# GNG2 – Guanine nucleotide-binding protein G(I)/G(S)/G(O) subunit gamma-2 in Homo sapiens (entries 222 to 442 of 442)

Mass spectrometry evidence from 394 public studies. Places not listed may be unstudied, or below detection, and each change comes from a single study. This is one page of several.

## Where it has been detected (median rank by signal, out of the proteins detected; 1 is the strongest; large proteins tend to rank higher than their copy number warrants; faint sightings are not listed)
OCI-AML5 cells: #3900 of 5900 (1 study)
T-ALL cells: #4400 of 7500 (1 study)
RC-K8 cells: #4500 of 7800 (1 study)
1321N1 cells: #5400 of 11000 (1 study)
HEK293 cells: #4500 of 7700 (6 studies, 3400 to 6200)
Ramos cells: #4200 of 6600 (1 study)
pleura: #3800 of 5500 (1 study)
U-87 MG cells: #4600 of 7900 (2 studies)
SK-MEL-28 cells: #5400 of 11000 (1 study)
SKM-1 cells: #4100 of 6000 (1 study)
fibroblasts: #4500 of 7300 (1 study)
OVCAR-3 cells: #4900 of 8700 (2 studies, 4600 to 5200)
bone marrow mesenchymal stromal cells: #4000 of 5800 (1 study)
choroid plexus organoids: #4200 of 6300 (1 study)
HT-1080 cells: #5000 of 8500 (2 studies, 4900 to 5000)
induced pluripotent stem cells: #5000 of 8800 (4 studies, 2700 to 5900)
fibroblasts (Homo sapiens with Murine respirovirus): #4600 of 7300 (1 study)
synovial membrane: #4600 of 7000 (1 study)
HEK293T cells: #5300 of 9000 (2 studies, 5000 to 5700)
U251 cells: #4600 of 6600 (2 studies, 3800 to 5500)
embryoid bodies: #4800 of 7200 (1 study)
cardiac endothelial cells: #5200 of 8400 (1 study)
NALM-6 cells: #5100 of 8100 (1 study)
A-498 cells: #4900 of 7400 (1 study)
liver endothelial cells: #5400 of 8400 (1 study)
endothelial colony forming cells: #5400 of 8300 (1 study)
KCNR cells: #5500 of 8700 (1 study)
microglia: #5100 of 7200 (1 study)
Huh7 cells: #5100 of 7400 (1 study)
blood outgrowth endothelial cells: #5500 of 8300 (1 study)
MAST109 cells: #5700 of 8700 (1 study)
TT cells: #5600 of 8100 (1 study)
embryonic stem cells: #5900 of 8900 (3 studies, 3300 to 6100)

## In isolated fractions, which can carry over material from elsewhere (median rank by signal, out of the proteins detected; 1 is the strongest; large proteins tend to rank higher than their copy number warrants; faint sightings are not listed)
NBL-S cells, plasma membrane: #8 of 4800 (1 study)
NB-EBC1 cells, plasma membrane: #10 of 5000 (1 study)
SK-N-BE(2)-C cells, plasma membrane: #16 of 4900 (1 study)
SK-N-AS cells, plasma membrane: #16 of 4400 (1 study)
neuroblastoma xenograft, plasma membrane: #22 of 4300 (1 study)
NLF cells, plasma membrane: #50 of 4300 (1 study)
Kelly cells, plasma membrane: #110 of 3400 (1 study)
iPSC-derived motor neurons, synaptosomes: #110 of 3300 (1 study)
prefrontal cortex, large extracellular vesicles: #67 of 1100 (1 study)
SH-SY5Y cells, plasma membrane: #160 of 4600 (1 study)
IMR-5 cells, plasma membrane: #190 of 4500 (1 study)
prefrontal cortex, small extracellular vesicles: #71 of 510 (1 study)
NGP cells, plasma membrane: #230 of 5500 (1 study)
brain, extracellular matrix: #120 of 1200 (1 study)
hippocampus, extracellular vesicles: #120 of 870 (1 study)
hippocampus, RIPA buffer extract: #250 of 4200 (1 study)
natural killer cells, extracellular vesicles: #120 of 700 (1 study)
cerebral organoids, extracellular vesicles: #160 of 1300 (1 study)
white matter, extracellular vesicles: #270 of 3500 (1 study)
prefrontal cortex, extracellular vesicles: #160 of 820 (1 study)
regulatory T cells, extracellular vesicles: #160 of 840 (1 study)
angular gyrus, sarkosyl-insoluble fraction: #370 of 4000 (1 study)
C91/PL cells, virions (Homo sapiens with Human T-lymphotropic virus 1): #270 of 2100 (1 study)
fetal cortex cerebroids, insoluble extracellular matrix fraction: #320 of 2500 (1 study)
ascites, extracellular vesicles: #250 of 1500 (1 study)
Jurkat cells, extracellular vesicles: #450 of 4100 (2 studies, 200 to 700)
CD4+ T cells, extracellular vesicles: #230 of 1000 (1 study)
cerebral cortex, microvessels: #610 of 6100 (1 study)
adipocytes, extracellular vesicles: #240 of 920 (1 study)
PLB-985 cells, extracellular vesicles (Homo sapiens with Aspergillus fumigatus): #350 of 1500 (1 study)
retina, RIPA buffer extract: #610 of 4600 (1 study)
PLB-985 cells, extracellular vesicles: #370 of 1500 (1 study)
iPSC-derived astrocytes, extracellular vesicles: #630 of 3600 (1 study)
hippocampus, lysis buffer extract: #710 of 4300 (1 study)
substantia nigra, neuromelanin granules: #470 of 1800 (1 study)
fetal cortex cerebroids, soluble ECM fraction: #620 of 2800 (1 study)
P493-6 cells, membranes: #660 of 2700 (1 study)
brain, sarkosyl-insoluble fraction: #630 of 2500 (1 study)
fetal cortex cerebroids, cellular CHAPS-soluble fraction: #710 of 2700 (1 study)
breast adipose tissue, extracellular vesicles: #660 of 2300 (1 study)
iPSC-derived astrocytes, extracellular vesicles (Homo sapiens with JC polyomavirus): #850 of 3600 (1 study)
vascular smooth muscle cells, extracellular vesicles: #1000 of 3900 (1 study)
iPSC-derived cardiac fibroblast matrix, decellularized extracellular matrix: #1500 of 5700 (1 study)

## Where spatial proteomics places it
plasma membrane: MRC-5 cells, fibroblasts, U2OS cells, HEK293 cells, iNeurons

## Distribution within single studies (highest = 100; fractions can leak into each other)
autonomic ganglia cancer cell lines 100, haematopoietic and lymphoid cancer cell lines 64, skin cancer cell lines 63, thyroid cancer cells 58, down to stomach cancer cell lines 15
hCMEC/D3 cells plasma membrane 100, hCMEC/D3 cells crude membranes 50, HBMEC/ciB cells plasma membrane 8, HBMEC/ciB cells crude membranes 4
MDA-MB-157 cells 100, HCC38 cells 40, SUM149PT cells 40, HCC1143 cells 37, down to MCF7 cells 25
cortical neurons 100, neural progenitor cells 18
Kupffer cells 100, hepatic stellate cells 6, liver sinusoidal endothelial cells 4
KG-1a cells 100, KG-1 cells 54, UT-7 cells 31, Kasumi-1 cells 31, down to PLB-985 cells 3
RPMI-7951 cells 100, A375 cells 56, SH-4 cells 33, SK-MEL-3 cells 27, down to SK-MEL-1 cells 4
TALL-104 cells 100, COG-LL-394h cells 96, PEER cells 77, MHH-CALL-4 cells 73, down to MN-60 cells 22
Jurkat cells 100, SK-N-AS cells 79, HEK293T cells 4
skull 100, vertebra 99, pelvis 44
white adipose tissue 100, stromal vascular fraction 46
H929 cells extracellular vesicles 100, U266 cells extracellular vesicles 10
Jurkat cells 100, GAMG cells 3, HepG2 cells 1, HEK293 cells 1
SH-SY5Y cells 100, NBL-S cells 49
fractions of neural stem cells: nucleus 100, whole 63, cytosol 42

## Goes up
human A375 melanoma cells; vemurafenib (24 h) vs untreated: 1.7x (n=3)
human A673 Ewing sarcoma cells with doxycycline-inducible EWSR1-FLI1 shRNA; doxycycline-induced EWSR1-FLI1 knockdown vs untreated: 2.7x (n=3)
human ASC/TERT1 adipose-derived mesenchymal stem cells carrying an empty vector; osteogenic induction for 14 days vs growth medium (day 0), mock control cells: quantified only in mock day 14 (n=3)
human bone marrow-derived mesenchymal stromal cells expanded in culture; adipogenic differentiation (14 days) vs undifferentiated: 4.5x (n=5)
chronically stimulated human primary CD8+ T cells expanded in culture; TWS119 (7 µmol/L) vs DMSO: 1.9x (n=3)
human cerebral organoids derived from stem cells; day 25 vs day 0 of differentiation: 1.5x (n=4)
human cerebral organoids derived from stem cells; day 43 vs day 0 of differentiation: 1.7x (n=4)
human cerebral organoids derived from stem cells; day 70 vs day 0 of differentiation: 2.9x (n=4)
human cerebral organoids derived from stem cells; day 120 vs day 0 of differentiation: 2.8x (n=4)
human CHLA-10 Ewing sarcoma cells with doxycycline-inducible EWSR1-FLI1 shRNA; doxycycline-induced EWSR1-FLI1 knockdown vs untreated: 1.8x (n=3)
cortical neurons differentiated from human induced pluripotent stem cells vs neural progenitor cells differentiated from human induced pluripotent stem cells; neurons vs neural progenitor cells: 5.1x (n=6)
normal human dermal fibroblasts cultured in vitro; conversion into adipocyte-like cells vs non-converted fibroblasts: 2.3x (n=6)
human neural stem cells differentiated in culture for 14 days vs human neural stem cells in culture; 14 days of differentiation (PBS) vs undifferentiated: 5.5x (n=3)
adipocytes differentiated in culture from stromal vascular fraction cells of human subcutaneous adipose tissue; rosiglitazone vs solvent control: 3x (n=7)
human EW-3 Ewing sarcoma cells with doxycycline-inducible EWSR1-ERG shRNA; doxycycline-induced EWSR1-ERG knockdown vs untreated: 2.1x (n=3)
frontal cortex tissue homogenates from human donors; Alzheimer's disease (Braak 4-6) vs non-demented controls (Braak 0-3): 1.8x (n=30)
human gingival fibroblasts cultured in vitro; HSV-1 infection 72 h vs 0 h: 1.5x (n=3)
human Flp-In T-REx HEK293 cells inducibly expressing V5-FLAG-tagged GCase or empty vector; E326K GCase overexpression vs empty vector: 1.3x (n=2)
mitoplasts from human HEK293 cells; ATPAF1, ATPAF2 and FMC1 triple knockout vs wild type: 2.1x (n=2)
CD34-positive hematopoietic stem cells from mobilized peripheral blood of healthy donors, expanded in vitro; 14 days on 2D polystyrene vs day 0: 3.8x (n=4)
CD34-positive hematopoietic stem cells from mobilized peripheral blood of healthy donors, expanded in vitro; 14 days on 3D PDMS scaffolds vs day 0: 3.3x (n=4)
human HL-60 cells; ATRA (10 µM, 72 h) vs no ATRA, wild type: quantified only in WT 72 h ATRA (n=2)
human HL-60 clone 15 cells; sodium butyrate (0.5 mM, 5 days) vs undifferentiated: 2.3x (n=4)
human HL-60 clone 15 cells; sodium butyrate plus IL-5 (5 days) vs undifferentiated: 3.2x (n=4)
human HT-1080 fibrosarcoma cells; RSL3 vs vehicle (DMSO): 1.4x (n=3)
human hiPSC-derived Ngn2-induced neurons vs human hiPSCs; Ngn2-induced neurons (18 days) vs hiPSCs: 140x (n=2)
day-12 induced neurons derived from human H9 embryonic stem cells; FAM134A/B/C triple knockout vs wild type: 1.5x (n=3)
day-12 induced neurons derived from human H9 embryonic stem cells; FAM134A/B/C, TEX264 and CCPG1 quintuple knockout vs wild type: 1.6x (n=3)
human iPSC-derived NGN2-induced glial-free excitatory neurons (igNeurons) differentiated from iPSCs; day 21 vs day 15 of differentiation: 1.8x (n=3)
human iPSC-derived cells carrying doxycycline-inducible NGN2, cultured feeder-free; day 7 of neuronal induction vs undifferentiated iPSCs: 25x (n=3)
human iPSC-derived cells carrying doxycycline-inducible NGN2, cultured feeder-free; day 14 of neuronal induction vs undifferentiated iPSCs: 53x (n=3)
human KOLF2.1J iPSCs differentiated into neurons in culture; day 7 of neuronal differentiation vs undifferentiated iPSCs: 7.6x (n=5)
human KOLF2.1J iPSCs differentiated into neurons in culture; day 10 of neuronal differentiation vs undifferentiated iPSCs: 12x (n=5)
human KOLF2.1J iPSCs differentiated into neurons in culture; day 14 of neuronal differentiation vs undifferentiated iPSCs: 14x (n=5)
human KOLF2.1J iPSCs differentiated into neurons in culture; day 21 of neuronal differentiation vs undifferentiated iPSCs: 26x (n=5)
human KOLF2.1J iPSCs differentiated into neurons in culture; day 28 of neuronal differentiation vs undifferentiated iPSCs: 32x (n=5)
human NGN3-inducible iPSC-derived neurons (NGN3m line) differentiated in culture; day 5 vs day 0 of doxycycline-induced NGN3 differentiation: 8.3x (n=3)
human NGN3-inducible iPSC-derived neurons (NGN3m line) differentiated in culture; day 5 vs day 3 of doxycycline-induced NGN3 differentiation: 38x (n=3)
human Ff-I01 iPSCs differentiated into hepatocyte-like cells in 2D culture; day 9 of differentiation vs day 0 iPSCs: 1.5x (n=3)
human Ff-I01 iPSCs differentiated into hepatocyte-like cells in 2D culture; day 11 of differentiation vs day 0 iPSCs: 1.8x (n=3)
chronically BRAF-inhibitor adapted human K029A melanoma cells; pitavastatin (24 h) vs DMSO, in LacZ-expressing cells: 1.7x (n=3)
human LUHMES cells differentiated towards neurons in culture; day 15 of differentiation vs day 0, wild type: quantified only in WT day 15 (n=3)
human MM.1S multiple myeloma cells; palbociclib (24 h) vs DMSO: 1.3x (n=2)
human iPSC-derived patterned motor neurons; differentiation time point 10 vs time point 1: 10x (n=2)
primary human myotubes differentiated in culture from skeletal muscle myoblasts in serum-free medium; IGF1 supplementation vs none, day 8 of differentiation: 2.3x (n=4)
primary human myotubes differentiated in culture from skeletal muscle myoblasts in serum-free medium; IGF1 supplementation vs none, day 9 of differentiation: 1.7x (n=4)
primary human myotubes differentiated in culture from skeletal muscle myoblasts in serum-free medium; day 10 vs day 1 of differentiation, with IGF1: 31x (n=4)
human NB1 neuroblastoma cells; ALKAL2 with lorlatinib vs ALKAL2 alone, 24 h: 1.3x (n=2)
3D neural stem cell spheroids derived from human SBAD2 iPSCs by neural induction vs human SBAD2 induced pluripotent stem cells; day 21 neural stem cells vs day 0 iPSCs: quantified only in D21 control (n=5)
human RC-K8 lymphoma cell clones; ZNF217 knockout vs wild type: 2x (n=4)
human erythrocytes isolated from peripheral blood vs human circulating reticulocytes isolated from peripheral blood; erythrocytes vs circulating reticulocytes: 3.6x (n=4)
human ReNcell neural stem cells differentiated into neurons; day 3 vs day 0 of neuronal induction, 2D culture: 2.3x (n=2)
human ReNcell neural stem cells differentiated into neurons; day 8 vs day 0 of neuronal induction, 2D culture: 2.8x (n=2)
human ReNcell neural stem cells differentiated into neurons; day 18 vs day 0 of neuronal induction, 2D culture: 2.9x (n=2)
human ReNcell neural stem cells differentiated into neurons; day 3 vs day 0 of neuronal induction, 3D culture: 2x (n=2); this study has 2 more such comparisons
human SEM B-cell acute lymphoblastic leukemia cells carrying an auxin-inducible degron on CTCF; CTCF degradation by IAA (48 h) vs untreated: 1.7x (n=3)
cell surface proteins of human SH-SY5Y cells; sacsin knockout vs wild type: 3.7x (n=3)
human SH-SY5Y neuroblastoma cells; differentiated vs undifferentiated, wild type: 4.4x (n=3)
human SH-SY5Y neuroblastoma cells; retinoic acid in 10% FBS for 6 days vs undifferentiated: 7.2x (n=3)
human SH-SY5Y neuroblastoma cells; retinoic acid then retinoic acid plus TPA in 10% FBS for 6 days vs undifferentiated: 4.2x (n=3)
human SH-SY5Y neuroblastoma cells; retinoic acid in 3% FBS for 6 days vs undifferentiated: 7.2x (n=3)
human SH-SY5Y neuroblastoma cells; retinoic acid then retinoic acid plus TPA in 3% FBS for 6 days vs undifferentiated: 3.5x (n=3)
full-thickness skin biopsies from leg wounds of healthy older adults; 2 days after wounding vs 1 day after wounding: 1.7x (n=14)
human pluripotent stem cells differentiating into cerebral organoids; 8 days vs 0 min of differentiation: 3.2x (n=4)
intact dorsal forebrain-enriched telencephalic organoids grown from human H9 embryonic stem cells; day 90 vs day 60: 1.4x (n=3)
human U937 promonocytic cells; DON plus prostratin vs untreated: 1.4x (n=3)
tissue-engineered human veins; reconditioning with whole blood vs decellularized: 1.8x (n=15)
visceral abdominal adipose tissue of adults; severe obesity vs non-obese controls: 2x (n=16)

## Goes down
human A375 melanoma cells; riboflavin-deficient vs 1 µM riboflavin medium, 144 h: 1.7x (n=5)
adrenal gland tissue from children; adrenocortical tumour vs normal adrenal tissue: 2.7x (n=32)
surgically resected breast tissue from patients with triple-negative breast cancer; triple-negative breast tumor vs matched adjacent non-tumor tissue: 4.5x (n=9)
colon tissue from colorectal cancer patients; colorectal cancer tumor vs adjacent normal tissue: 2x (n=45)
embryoid bodies differentiated from human HS980 embryonic stem cells vs human HS980 embryonic stem cells; embryoid body differentiation vs undifferentiated stem cells: 1.7x (n=3)
human HEK293 wild-type cells; hypoxia (1% O2, 1 week) vs normoxia (21% O2): 1.8x (n=3)
human HEK293T cells; chronic heat stress 39 °C for 1 day vs 37 °C, wild type: 2.1x (n=3)
human HT-1080 cells; NCGC-6782 (1 µM, 24 h) vs DMSO: 3.3x (n=4)
day-12 induced neurons derived from human H9 embryonic stem cells; Torin vs untreated, in quintuple ER-phagy receptor knockout: 1.6x (n=3)
human induced pluripotent stem cells 201B7 vs human dermal fibroblasts HDF1388 in culture; iPSC 201B7 vs parental dermal fibroblasts: 1.8x (n=3)
decellularized extracellular matrix deposited by iPSC-derived cardiac fibroblasts; pro-fibrotic conditions (no bFGF, higher seeding density) vs control (bFGF): 2.4x (n=3)
human NGN3-inducible iPSC-derived neurons (NGN3m line) differentiated in culture; day 1 vs day 0 of doxycycline-induced NGN3 differentiation: 1.7x (n=3)
human NGN3-inducible iPSC-derived neurons (NGN3m line) differentiated in culture; day 3 vs day 0 of doxycycline-induced NGN3 differentiation: 4.7x (n=3)
human Ff-I01 iPSCs differentiated into hepatocyte-like cells in 2D culture; day 17 of differentiation vs day 0 iPSCs: 2.9x (n=2)
human Ff-I01 iPSCs differentiated into hepatocyte-like cells in 2D culture; day 21 of differentiation vs day 0 iPSCs: 6x (n=3)
liver tissue from patients with hepatocellular carcinoma; hepatocellular carcinoma tumor vs adjacent non-tumor tissue: 1.6x (n=124)
formalin-fixed paraffin-embedded liver tissue from patients with hepatocellular carcinoma; lymphocyte-rich hepatocellular carcinoma vs adjacent normal tissue: 1.9x (n=13)
lung tissue of non-small cell lung cancer patients; lung tumor vs normal tumor-adjacent tissue: 1.9x (n=25)
conditioned medium of human LX-2 hepatic stellate cell line; TGF-β1 vs untreated: 1.8x (n=4)
human RD embryonal rhabdomyosarcoma cells; STAU1 knockdown vs control: 3.1x (n=3)
human induced pluripotent stem cell-derived retinal pigment epithelium monolayers; 12 h after enzymatic dissociation vs undissociated monolayer: 1.5x (n=3)
human induced pluripotent stem cell-derived retinal pigment epithelium monolayers; 48 h after enzymatic dissociation vs undissociated monolayer: 1.5x (n=3)
human RPE1 cells arrested in G1 with palbociclib; palbociclib alone (enlarged) vs palbociclib plus Torin1 for 6 days: 1.8x (n=3)
human RPE1 cells arrested in G1 with palbociclib; enlarged cells vs contact-inhibited cells, both in palbociclib for 6 days: 1.9x (n=3)
in vitro differentiated human SGBS adipocytes; rosiglitazone vs DMSO (8 days): 1.7x (n=3)
in vitro differentiated human SGBS adipocytes; 10 µM TBBPS vs DMSO (8 days): 1.9x (n=4)
in vitro differentiated human SGBS adipocytes; 10 µM TCBPA vs DMSO (8 days): 1.5x (n=4)
in vitro differentiated human SGBS adipocytes; 10 µM TCBPS vs DMSO (8 days): 1.9x (n=4)
formalin-fixed paraffin-embedded soft tissue sarcoma tumours from patients; synovial sarcoma vs undifferentiated pleomorphic sarcoma: 2.6x (n=8)
laser-microdissected grey matter of temporal cortex from human post-mortem brain; semantic dementia vs non-demented controls: 1.5x (n=22)
human U251 glioblastoma cells under continuous temozolomide treatment; temozolomide for 6 days vs untreated: 1.7x (n=5)
human U251 glioblastoma cells under continuous temozolomide treatment; temozolomide for 10 days vs untreated: 1.6x (n=5)
human U251 glioblastoma cells under continuous temozolomide treatment; temozolomide for 21 days vs untreated: 1.9x (n=5)
laser-microdissected formalin-fixed post-mortem human brain tissue; MS chronic inactive lesion vs control white matter: 12x (n=3)

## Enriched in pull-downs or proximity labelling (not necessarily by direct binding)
streptavidin pull-downs of biotinylated proteins from human MAPT-knockout iPSC-derived glutamatergic neurons; BirA-0N4R-Tau vs BirA alone: quantified only in BirA-0N4R (n=3)
primary high-grade serous ovarian cancer cells derived from patient ascites and cultured ex vivo; 3D spheres enriched for cancer stem cells vs adherent 2D culture: 3x (n=10)

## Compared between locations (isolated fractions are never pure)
Homo sapiens A549 cells; late vs early endosomes, infected without amphotericin B: 5.7x higher (n=3)
extracellular vesicles isolated by density gradient from postmortem brain tissue of individuals with Alzheimer's disease; density fraction 4 (endo-lysosomal-enriched EVs) vs fraction 1 (plasma membrane-enriched EVs): 2.4x lower (n=8)
extracellular vesicles isolated by density gradient from postmortem brain tissue of individuals with Alzheimer's disease; density fraction 7 (mitochondria-enriched EVs) vs fraction 4 (endo-lysosomal-enriched EVs): 2.2x higher (n=8)
extracellular vesicles isolated by density gradient from postmortem brain tissue of individuals with Alzheimer's disease; density fraction 8 vs fraction 1: 3.6x higher (n=5)
Homo sapiens CD4+ T cells; membrane/organelle fraction vs cytosol, resting cells: 3.1x higher (n=3)
Homo sapiens; cultured fibroblasts vs cultured keratinocytes: quantified only in fibroblasts (n=5)
laser-capture microdissected formalin-fixed lung tissue from humans; epithelium overlying fibroblastic foci vs IPF alveoli: 4.4x lower (n=11)
Homo sapiens plasma membrane; HBMEC/ciB vs hCMEC/D3 plasma membrane: 11x lower (n=3)
Homo sapiens hCMEC/D3 cells; plasma membrane vs crude membrane in hCMEC/D3 cells: 1.9x higher (n=3)
Homo sapiens; immortalized HCMEC/D3 cells vs primary HBMVEC: 61x higher (n=3)
Homo sapiens; hiPS cells vs HEK293 cells, both carrying inducible KRAB-dCas9: 7.6x higher (n=3)
extracellular vesicles from conditioned medium of human Jurkat cells; 100,000 g pellet vs 10,000 g pellet: 2.2x higher (n=3)
Homo sapiens; low-density vs normal-density neutrophils, both from G-CSF-treated donors: 2.3x lower (n=6)
Homo sapiens; low-density vs normal-density neutrophils, both after surgery: 4x lower (n=4)
human neural stem cells; nucleus vs whole cell input: 1.5x higher (n=4)
human neural stem cells; nucleus vs cytosol: 2.2x higher (n=4)
Homo sapiens; hSYN1::dTomato+ neurons vs SOX2::EGFP+ progenitors at day 40: 2.7x higher (n=3)
Homo sapiens; hSYN1::dTomato+ neurons vs SOX2::EGFP+ progenitors at day 60: 2.2x higher (n=3)
Homo sapiens; hSYN1::dTomato+ neurons vs SOX2::EGFP+ progenitors at day 90: 2x higher (n=3)
Homo sapiens; hSYN1::dTomato+ neurons vs SOX2::EGFP+ progenitors at day 120: 1.6x higher (n=3)
Homo sapiens; islets vs exocrine tissue, non-pregnant: 4.8x higher (n=6)
Homo sapiens; skull vs pelvis: 2.2x higher (n=15)
Homo sapiens; fibroblast-like synoviocytes vs mesenchymal stromal cells: 1.6x higher (n=5)
Homo sapiens; whole adipose tissue vs stromal vascular fraction: 2.3x higher (n=7)
laser-microdissected formalin-fixed post-mortem human brain tissue; white matter vs cortex in control brain: 2.6x lower (n=3)